Caenorhabditis elegans ALG-1 INteracting protein (ain-1) [Q17740]

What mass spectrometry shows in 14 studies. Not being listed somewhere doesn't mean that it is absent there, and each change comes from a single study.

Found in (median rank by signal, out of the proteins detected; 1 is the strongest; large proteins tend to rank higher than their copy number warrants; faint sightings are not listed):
• embryo; rank 850 of 1900 (1 study)
• whole animal; rank 1600 of 5200 (2 studies, 1200 to 1900)
• young adult; rank 1700 of 5400 (1 study)
• whole organism; rank 1700 of 4800 (4 studies, 820 to 2600)
• intestine; rank 1400 of 2100 (1 study)
• whole body; rank 2300 of 5100 (3 studies, 1600 to 2500)

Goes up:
• insoluble protein aggregates from Caenorhabditis elegans; day 6 vs day 0, wild type: 3.5-fold (n=3)

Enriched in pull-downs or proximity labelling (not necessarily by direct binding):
• streptavidin pull-downs of biotinylated proteins from whole Caenorhabditis elegans animals; DAF-16::TurboID pull-down vs control line pull-down, wild-type background: 77-fold (n=3)
• streptavidin pull-downs of biotinylated proteins from whole Caenorhabditis elegans animals; DAF-16::TurboID pull-down in daf-2(e1370) vs control line pull-down: 140-fold (n=3)
• oligo(dT) pull-downs from young adult wild-type Caenorhabditis elegans worms; UV-crosslinked vs non-crosslinked oligo(dT) capture, wild type: 610-fold (n=2)
• oligo(dT) pull-downs from young adult vhl-1(ok161) mutant Caenorhabditis elegans worms; UV-crosslinked vs non-crosslinked oligo(dT) capture, vhl-1(ok161) mutant: 50-fold (n=2)

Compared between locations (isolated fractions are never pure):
• Caenorhabditis elegans; gonad vs intestine, single-worm tissue: quantified only in intestine, 1 worm (n=6)